## lva, Protein lava lamp in Drosophila melanogaster

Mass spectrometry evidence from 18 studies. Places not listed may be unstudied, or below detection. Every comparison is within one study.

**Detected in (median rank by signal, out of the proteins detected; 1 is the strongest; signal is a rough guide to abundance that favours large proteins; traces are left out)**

  S2R+ cells: rank 160 of 4200 (1 study)
  male accessory gland: rank 110 of 1500 (1 study)
  testis: rank 830 of 5700 (1 study)
  midgut: rank 580 of 2400 (1 study)
  prepupa: rank 1400 of 6900 (1 study)
  preblastoderm embryo extract: rank 820 of 2500 (1 study)
  whole body: rank 1300 of 4900 (2 studies, 780 to 1800)
  larva: rank 1800 of 5100 (2 studies, 1600 to 1900)
  head: rank 2000 of 4600 (4 studies, 420 to 2500)
  flight muscle: rank 1500 of 2200 (1 study)

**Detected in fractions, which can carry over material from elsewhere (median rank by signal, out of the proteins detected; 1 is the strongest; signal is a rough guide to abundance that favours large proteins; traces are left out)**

  ovarian somatic cells, chromatin: rank 86 of 690 (1 study)
  S2 cells, lipid droplets: rank 280 of 4100 (1 study)
  Kc167 cells, nucleus: rank 280 of 3600 (1 study)

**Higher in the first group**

  P. entomophila infection (16 h) vs uninfected — dissected guts of adult female Drosophila melanogaster — 1.8× (n=5)

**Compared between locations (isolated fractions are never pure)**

  jump muscle vs flight muscle — Drosophila melanogaster — 1.4× lower (n=2)